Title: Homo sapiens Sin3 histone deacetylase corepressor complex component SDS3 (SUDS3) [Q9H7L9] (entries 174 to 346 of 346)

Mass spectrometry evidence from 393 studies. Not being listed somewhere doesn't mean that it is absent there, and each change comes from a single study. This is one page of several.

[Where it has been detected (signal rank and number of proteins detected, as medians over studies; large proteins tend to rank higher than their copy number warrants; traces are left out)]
- colorectal tumor | no. 4400 of 8000 (2 studies, 2900 to 5900)
- HMy2.C1R cells | no. 4300 of 7700 (1 study)
- osteoblasts | no. 4100 of 7100 (1 study)
- OVSAHO cells | no. 3500 of 5000 (1 study)
- 293T cells | no. 4300 of 7600 (1 study)
- PANC-1 cells | no. 4500 of 8200 (2 studies, 4200 to 4800)
- midbrain organoids | no. 3900 of 6300 (1 study)
- LP-1 cells | no. 4500 of 8100 (1 study)
- lentoid bodies | no. 4600 of 8700 (1 study)
- peripheral blood leukemia cells | no. 3700 of 5700 (2 studies, 3700 to 3800)
- KURAMOCHI cells | no. 3500 of 5100 (1 study)
- HCT116 cells | no. 4300 of 7400 (11 studies, middle half 3400 to 5100)
- kidney | no. 4000 of 6400 (1 study)
- Calu-3 cells | no. 4300 of 7400 (2 studies, 4100 to 4500)
- RKO cells | no. 4200 of 7100 (2 studies, 4100 to 4300)
- exocrine pancreas | no. 4100 of 6700 (1 study)
- U1 cells (Homo sapiens with Human immunodeficiency virus 1) | no. 4000 of 6400 (1 study)
- GP2d cells | no. 4100 of 6700 (1 study)
- SK-MEL-28 cells | no. 5200 of 11000 (1 study)
- KM12L4a cells | no. 3800 of 5600 (1 study)
- MFM223 and MDA-MB-231 cells | no. 4200 of 6900 (1 study)
- peripheral blood AML blasts | no. 3800 of 5500 (1 study)
- placenta barrier model | no. 4300 of 7200 (1 study)
- SW620 cells | no. 4200 of 6800 (3 studies, 3100 to 4800)
- melanoma | no. 4400 of 7400 (2 studies, 4200 to 4600)
- pancreatic islets | no. 4300 of 6900 (1 study)
- MEG-01 cells | no. 4400 of 7400 (1 study)
- OV231 cells | no. 4400 of 7200 (1 study)
- iPSC-derived cardiac cells | no. 4300 of 6800 (1 study)
- vertebra | no. 3900 of 5700 (1 study)
- SK-MEL-147 cells | no. 4600 of 8000 (1 study)
- cardiac organoids | no. 4200 of 6600 (1 study)
- lung | no. 5200 of 9800 (2 studies, 4500 to 5800)
- Huh7 cells | no. 4500 of 7500 (6 studies, 2600 to 5200)
- HT-1080 cells | no. 4900 of 8500 (2 studies, 4000 to 5700)
- A673 cells | no. 4200 of 6300 (1 study)
- NCI-H2030 cells | no. 4200 of 6200 (1 study)
- SW1990 cells | no. 4400 of 7000 (1 study)
- SKOV3-IP1 cells | no. 4200 of 6300 (1 study)
- MIA PaCa-2 cells | no. 4400 of 6800 (3 studies, 3100 to 4900)
- cancer cell lines | no. 4500 of 7300 (1 study)
- gastric cancer cell lines | no. 4600 of 7500 (1 study)
- PC-3 cells | no. 4400 of 6900 (3 studies, 3600 to 5500)
- Caco-2 cells | no. 4500 of 7100 (2 studies, 4300 to 4600)
- LS174T cells | no. 4100 of 6000 (1 study)
- SUM159PT cells | no. 4300 of 6400 (1 study)
- DAOY cells | no. 4500 of 7000 (1 study)
- Calu-3 cells (Homo sapiens with Severe acute respiratory syndrome coronavirus 2) | no. 4600 of 7400 (3 studies, 4500 to 4700)
- fibroblasts (Homo sapiens with Murine respirovirus) | no. 4600 of 7300 (1 study)
- dermal fibroblasts | no. 4600 of 7200 (2 studies, 3400 to 5800)
- prostate cancer organoids | no. 4600 of 7100 (1 study)
- BLM cells | no. 4800 of 7700 (1 study)
- A549 cells | no. 4900 of 8000 (10 studies, middle half 4800 to 5100)
- HEK293 Flp-In cells | no. 5100 of 8400 (1 study)
- NCI-H1975 cells | no. 4900 of 7900 (1 study)
- metastatic pancreatic ductal adenocarcinoma tumor | no. 4700 of 7000 (1 study)
- thoracic aorta | no. 4700 of 6800 (1 study)
- A-498 cells | no. 4900 of 7400 (1 study)
- Huh7 cells (Homo sapiens with MERS coronavirus) | no. 4700 of 6900 (1 study)
- Ewing sarcoma cells | no. 4900 of 7300 (1 study)
- liver metastasis | no. 4800 of 7000 (1 study)
- hTERT RPE-1 cells | no. 5100 of 7800 (2 studies, 4900 to 5300)
- WM239A cells | no. 4900 of 7200 (1 study)
- 1BR3-hTERT cells | no. 5200 of 7400 (1 study)
- MAST109 cells | no. 5600 of 8700 (1 study)
- LS1034 cells | no. 5400 of 7900 (1 study)
- KCNR cells | no. 5800 of 8700 (1 study)
- Mast97 cells | no. 5900 of 8700 (1 study)
- kidney tubular epithelial cells | no. 6100 of 9200 (1 study)

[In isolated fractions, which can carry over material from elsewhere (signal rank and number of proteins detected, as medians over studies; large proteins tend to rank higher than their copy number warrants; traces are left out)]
- iPSC-derived cardiac fibroblast matrix, decellularized extracellular matrix | no. 990 of 5700 (1 study)

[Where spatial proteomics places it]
- nucleus | NCI-H1568 cells, NCI-H727 cells, U2OS cells, HEK293 cells, iNeurons
- high-density nucleosol, including ribosome | HCC827 cells, U251 cells

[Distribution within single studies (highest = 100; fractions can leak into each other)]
- Jurkat cells 100, MCF7 cells 87, LPS141 cells 85, SK-MEL-2 cells 68, down to NCI-H2030 cells 47
- fractions of neural stem cells: nucleus 100, whole 47, cytosol 40

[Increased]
- human 22Rv1 prostate cancer cells vs human RWPE-1 benign prostate epithelial cells | 22Rv1 prostate cancer cells vs benign RWPE-1 cells, both in MEM | 2.1× (n=3)
- human A375 melanoma cells | gemcitabine (20 nM, 24 h) vs untreated | 1.5× (n=3)
- crude chromatin fraction of human HEK293 cells | heat shock vs control | 2.2× (n=3)
- crude chromatin fraction of human HEK293 cells | heat shock followed by recovery vs control | 1.9× (n=3)
- human HEK293T cells | MLN4924 vs DMSO in complete medium | 1.7× (n=4)
- human HFFF-TERT fibroblasts | MG132 (from 2 h after infection) vs no MG132, in vaccinia virus infection at 12 h | 1.3× (n=3)
- human induced pluripotent stem cells 201B7 vs human dermal fibroblasts HDF1388 in culture | iPSC 201B7 vs parental dermal fibroblasts | 5.3× (n=3)
- early-stage non-small cell lung cancer tumours | large cell neuroendocrine carcinoma vs adenocarcinoma | 1.3× (n=10)
- human MCF-7 breast cancer cells FACS-sorted from 3D spheroids | co-culture with neural progenitor cells vs spheroids alone | 1.4× (n=4)
- human SEM B-cell acute lymphoblastic leukemia cells carrying an auxin-inducible degron on CTCF | CTCF degradation by IAA (48 h) vs untreated | 1.4× (n=3)

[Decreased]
- human 22Rv1 prostate cancer cells | long-term zinc treatment vs untreated | 1.6× (n=3)
- human 22Rv1 prostate cancer cells | PeS-9 (4 µM, 48 h) vs DMSO vehicle | 1.9× (n=3)
- BRAF-inhibitor-resistant human A375R melanoma cells selected with PLX4032 | CR-1-31-B (10 nM, 36 h) vs DMSO | 1.5× (n=4)
- human ASC/TERT1 adipose-derived mesenchymal stem cells carrying a control shRNA vector | osteogenic induction for 14 days vs growth medium (day 0), control shRNA cells | 1.8× (n=3)
- primary B cells isolated from human peripheral blood and cultured | EBV infection (2 days) vs uninfected | 1.5× (n=3)
- primary B cells isolated from human peripheral blood and cultured | EBV infection (4 days) vs uninfected | 1.9× (n=3)
- primary B cells isolated from human peripheral blood and cultured | EBV infection (7 days) vs uninfected | 2× (n=3)
- primary B cells isolated from human peripheral blood and cultured | EBV infection (14 days) vs uninfected | 2.1× (n=3)
- primary B cells isolated from human peripheral blood and cultured | EBV infection (28 days) vs uninfected | 1.9× (n=3)
- human Calu-3 cells | SARS-CoV-2 infection (24 h) vs mock | 1.3× (n=3)
- 10-week cortical organoids differentiated from human induced pluripotent stem cells vs human induced pluripotent stem cells (UCLiOO017-A-1 line) | cortical organoids (IDMA medium) vs undifferentiated iPSCs | 1.7× (n=3)
- human HEK293 cells grown on galactose medium | HA-tagged Orf9b expression vs mock, in wild-type cells | quantified only in WT mock (n=4)
- human HEK293T cells | cysteine-free medium vs complete medium (24 h) | 1.8× (n=4)
- human hematopoietic stem cells cultured ex vivo | day 11 vs day 7 of culture | quantified only in Day 7 (n=4)
- human HL-60 acute myeloid leukemia cells | venetoclax-azacitidine resistant subline vs parental | 1.6× (n=4)
- human Huh7.5 hepatoma cells transduced with lentivirus | Zika virus infection vs mock, in empty-vector control cells | 3.5× (n=4)
- human Huh7.5 hepatoma cells transduced with lentivirus | dengue virus 2 infection vs mock, in empty-vector control cells | 2.6× (n=5)
- NP-40-soluble fraction of human IMR90 lung fibroblasts | replicative senescent vs proliferative, both ATP-supplemented | 1.5× (n=4)
- induced hepatocytes differentiated from human iPSCs in culture vs human induced pluripotent stem cells | induced hepatocytes vs iPSCs, both control | 1.8× (n=5)
- human hiPSC-derived Ngn2-induced neurons vs human hiPSCs | Ngn2-induced neurons (18 days) vs hiPSCs | 3.9× (n=2)
- H9 human embryonic stem cells differentiating into induced neurons by NGN2 induction | day 8 vs day 0 of neuronal differentiation | 1.3× (n=2)
- H9 human embryonic stem cells differentiating into induced neurons by NGN2 induction | day 10 vs day 0 of neuronal differentiation | 1.3× (n=2)
- human iPSC-derived cells carrying doxycycline-inducible NGN2, cultured feeder-free | day 7 of neuronal induction vs undifferentiated iPSCs | 1.6× (n=3)
- human iPSC-derived cells carrying doxycycline-inducible NGN2, cultured feeder-free | day 14 of neuronal induction vs undifferentiated iPSCs | 1.7× (n=3)
- human iPSC-derived cardiomyocytes | day 60 vs day 5 of maturation, wild type | 2.4× (n=3)
- human iPSC-derived cardiomyocytes | day 60 vs day 5 of maturation, cTnC D65A mutant | 2.4× (n=3)
- human iPSC-derived endothelial cells vs human induced pluripotent stem cells | iPSC-derived endothelial cells (day 21) vs undifferentiated iPSCs | 3.4× (n=3)
- human KOLF2.1J iPSCs differentiated into neurons in culture | day 10 of neuronal differentiation vs undifferentiated iPSCs | 1.9× (n=5)
- human KOLF2.1J iPSCs differentiated into neurons in culture | day 14 of neuronal differentiation vs undifferentiated iPSCs | 2.4× (n=5)
- human KOLF2.1J iPSCs differentiated into neurons in culture | day 21 of neuronal differentiation vs undifferentiated iPSCs | 2.5× (n=5)
- human Ff-I01 iPSCs differentiated into hepatocyte-like cells in 2D culture | day 11 of differentiation vs day 0 iPSCs | 1.4× (n=3)
- human Ff-I01 iPSCs differentiated into hepatocyte-like cells in 2D culture | day 13 of differentiation vs day 0 iPSCs | 1.6× (n=3)
- human Ff-I01 iPSCs differentiated into hepatocyte-like cells in 2D culture | day 17 of differentiation vs day 0 iPSCs | 2.2× (n=2)
- human Ff-I01 iPSCs differentiated into hepatocyte-like cells in 2D culture | day 21 of differentiation vs day 0 iPSCs | 2.6× (n=3)
- human MDA-MB-231 breast cancer cells | palbociclib (7 days) vs DMSO, in serum-containing medium | 1.7× (n=2)
- human MDA-MB-231 breast cancer cells | palbociclib (7 days) vs DMSO, serum-free medium for the last 24 h | 1.8× (n=3)
- human MDA-MB-231 triple-negative breast cancer cells | radioresistant vs parental (radiosensitive) | 4.8× (n=3)
- pancreatic cells differentiated in vitro from human embryonic stem cell line HUES8 | day 59 duct-like organoids vs day 13 pancreatic progenitors | 1.4× (n=3)
- human SH-SY5Y neuroblastoma cells | FT671 vs DMSO, undifferentiated | 1.6× (n=3)
- human SH-SY5Y neuroblastoma cells | differentiation for 10 days vs undifferentiated, wild type | 1.6× (n=3)
- PMA-differentiated human THP-1 macrophages vs human THP-1 cells | PMA-differentiated M0 macrophages vs undifferentiated THP-1 monocytes | 2.3× (n=3)
- tissue-engineered human veins | reconditioning with whole blood vs decellularized | 1.5× (n=15)
- human WI-38 fibroblast cells | aging vs control | 2.2×

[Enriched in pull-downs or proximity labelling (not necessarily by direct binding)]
- engineered vascular tissues (fibrin-based 3D hydrogels) from primary human aortic smooth muscle cells, deglycosylated | guanidine-extracted ECM-enriched fraction vs tissue lysis buffer soluble fraction | 5.2× (n=7)
- BioID streptavidin pull-downs of BirA*-GR from human Flp-In T-REx 293 cells vs streptavidin pull-downs of BirA* control from human Flp-In T-REx 293 cells | BirA*-GR pull-down vs BirA* alone, both with dexamethasone | 5.8× (n=2)
- chromatin immunoprecipitates from doxycycline-induced human H9-TCF7L1 embryonic stem cells | anti-FLAG (FLAG-TCF7L1) pull-down vs IgG control | 14× (n=3)
- anti-FLAG pull-downs from human HAP1 cells | HDAC1-FLAG pull-down vs control pull-down | quantified only in HDAC1-FLAG (n=3)
- streptavidin pull-downs from human HEK293 cells | tLT330-BirA*Flag pull-down vs BirA*Flag alone | 3.1× (n=3)
- Halo-tag affinity purifications from transiently transfected human 293T cells | Halo-SAP25 1-200 pull-down vs Halo alone | quantified only in SAP25 1-200 (n=2)
- Halo-tag affinity purifications from transiently transfected human 293T cells | Halo-SAP25 del110-119 pull-down vs Halo alone | quantified only in SAP25 del110-119 (n=3)
- Halo-tag affinity purifications from transiently transfected human 293T cells | Halo-SAP25 del21-40 pull-down vs Halo alone | quantified only in SAP25 del21-40 (n=3)
- streptavidin pull-downs from human HEK293T cells transiently expressing BirA* fusion proteins | HDAC1-BirA* pull-down vs BirA*-NLS | 20× (n=3)
- anti-HA pull-downs from human HEK293T cells | full-length BAHCC1-HA pull-down vs empty vector | 2.1× (n=3)
- anti-HA pull-downs from human HEK293T cells | BAH-domain-deleted BAHCC1-HA pull-down vs empty vector | 2.8× (n=3)
- anti-FLAG pull-downs from human SW480 colon cancer cells | Flag-Tet2CD pull-down vs empty vector pull-down | quantified only in SW480 Tet2CD (n=3, technical repeats)
- anti-FLAG pull-downs from human SW620 colon cancer cells | Flag-Tet2CD pull-down vs empty vector pull-down | quantified only in SW620 Tet2CD (n=3, technical repeats)
- streptavidin pull-downs from human U2OS Flp-In T-REx cells expressing TurboID fusions, induced with tetracycline for 24 h | TurboID-Δ133p53β pull-down vs TurboID alone | quantified only in Δ133p53β (n=3)
- streptavidin pull-downs from human U2OS Flp-In T-REx cells expressing TurboID fusions, induced with tetracycline for 24 h | TurboID-Δ40p53α pull-down vs TurboID alone | quantified only in Δ40p53α (n=3)

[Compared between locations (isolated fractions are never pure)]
- Homo sapiens CD4+ T cells | nucleus vs cytosol, resting cells | 7.2× higher (n=3)
- Homo sapiens | foreskin fibroblasts vs HS980 embryonic stem cells | 1.5× lower (n=3)
- Homo sapiens foreskin fibroblasts | nuclear vs cytoplasmic fraction, mock-infected | 1.6× higher (n=3)
- Homo sapiens iPSC-derived cortical neurons | neurites vs somata, wild-type ZNF804A | 3.1× lower (n=5)
- human neural stem cells | nucleus vs whole cell input | 2× higher (n=4)
- human neural stem cells | nucleus vs cytosol | 2.3× higher (n=4)
- Homo sapiens | RKO cells vs iPSCs | 1.4× lower (n=3)

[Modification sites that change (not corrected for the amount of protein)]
- S234 phosphorylation (Q9H7L9): human cardiac myocytes (HCM) in culture | 10% serum (10 min) vs untreated | 1900× higher (n=4)
- S234 phosphorylation (Q9H7L9): human HCT116 cells | Salmonella infection (30 min) vs uninfected | 1.5× lower (n=3)
- S234 phosphorylation (Q9H7L9): human MM.1S multiple myeloma cells | z-VAD-FMK added to carfilzomib vs carfilzomib alone | 2× lower (n=3)
- S234 phosphorylation (Q9H7L9): human SW-480 colorectal adenocarcinoma cells | LB-100 (4 µM, 12 h) vs untreated | 1.5× lower (n=4)
- S234 and/or S237 phosphorylation (Q9H7L9): differentiated human SGBS adipocytes at day 12 | 2 µM rosiglitazone vs solvent control | 2.7× lower (n=4)
- S236 phosphorylation (Q9H7L9): human BT-474 cells | 10% serum (10 min) vs untreated | 130× lower (n=4)
- S236 phosphorylation (Q9H7L9): differentiated human SGBS adipocytes at day 12 | 2 µM rosiglitazone vs solvent control | 2.7× lower (n=4)
- S237 phosphorylation (Q9H7L9): human cardiac myocytes (HCM) in culture | 10% serum (10 min) vs untreated | 3400× higher (n=4)
- S237 phosphorylation (Q9H7L9): human Jurkat T cells | activation for 6 h vs unstimulated | 1.6× higher (n=3)
- S237 phosphorylation (Q9H7L9): human SW-480 colorectal adenocarcinoma cells | LB-100 (4 µM, 12 h) vs untreated | 1.6× lower (n=4)
- S32 phosphorylation (Q9H7L9): mononuclear cells from acute myeloid leukemia patient blood, snap-frozen | overnight delay vs direct processing, both snap-frozen | 2.3× lower (n=2)
- S32 phosphorylation (Q9H7L9): human skin-derived mast cells cultured from skin | SCF (8 min) vs untreated | 1.6× lower (n=3)
- S32 phosphorylation (Q9H7L9): human skin-derived mast cells cultured from foreskin tissue | SCF (8 min) vs untreated | 1.6× lower (n=3)
- S39 phosphorylation (Q9H7L9): mononuclear cells from acute myeloid leukemia patient blood, snap-frozen | overnight delay vs direct processing, both snap-frozen | 2.2× lower (n=2)
- S45 phosphorylation (Q9H7L9): human NCI-H358 lung cancer cells | MRTX1257 (24 h) vs DMSO | 1.3× higher (n=4)
- S45 phosphorylation (Q9H7L9): human SW-480 colorectal adenocarcinoma cells | LB-100 (4 µM, 12 h) vs untreated | 1.7× lower (n=4)
- S45 and/or S53 phosphorylation (Q9H7L9): human foreskin fibroblast HFF-1 cells | monkeypox virus infection (24 h) vs mock | 3.5× lower (n=5)
- S45 and/or T49 and/or S53 phosphorylation (Q9H7L9): human retinal pigment epithelial cells | USP7 inhibitor (2 h) vs untreated | 1.5× lower (n=3)
- S45 and/or T49 and/or S53 phosphorylation (Q9H7L9): human retinal pigment epithelial cells | USP7 inhibitor (4 h) vs untreated | 1.4× lower (n=2)
- S45 and/or T49 and/or S53 phosphorylation (Q9H7L9): human retinal pigment epithelial cells | okadaic acid vs untreated | 1.4× lower (n=3)
- S53 phosphorylation (Q9H7L9): human A549-ACE2 cells | SARS-CoV-2 infection (24 h) vs mock | 1.6× lower (n=3)
- S53 phosphorylation (Q9H7L9): human SW-480 colorectal adenocarcinoma cells | LB-100 (4 µM, 12 h) vs untreated | 1.6× lower (n=4)
- T244 phosphorylation (Q9H7L9): human ML-1 cells | 10% serum (10 min) vs untreated | 23× higher (n=4)
- T49 phosphorylation (Q9H7L9): human SW-480 colorectal adenocarcinoma cells | LB-100 (4 µM, 12 h) vs untreated | 1.5× lower (n=4)